LOC100797670 (Uncharacterized protein) in Glycine max

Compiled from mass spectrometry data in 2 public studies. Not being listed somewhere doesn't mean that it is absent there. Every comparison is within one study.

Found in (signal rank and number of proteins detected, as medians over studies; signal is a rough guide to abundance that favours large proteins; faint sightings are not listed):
- root; rank 310 of 5500 (1 study)
- radicle; rank 880 of 3100 (1 study)

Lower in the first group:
- flooding (2 days) vs non-flooded, in wild type — roots including hypocotyl of 4-day-old soybean seedlings, cultivar Enrei — 1.9x (n=3)
- flooding (2 days) vs non-flooded, in mutant line — roots including hypocotyl of 4-day-old soybean seedlings, flooding-tolerant mutant line — 1.8x (n=3)